== TNS1, Tensin 1, Felis catus ==

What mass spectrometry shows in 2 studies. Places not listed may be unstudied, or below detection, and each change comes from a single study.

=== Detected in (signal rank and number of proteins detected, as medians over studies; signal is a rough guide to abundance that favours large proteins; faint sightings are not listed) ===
* renal medulla | rank 150 of 2400 (1 study)
* renal cortex | rank 240 of 2600 (1 study)
* connective tissue | rank 820 of 1800 (1 study)
* skeletal muscle | rank 1200 of 2100 (1 study)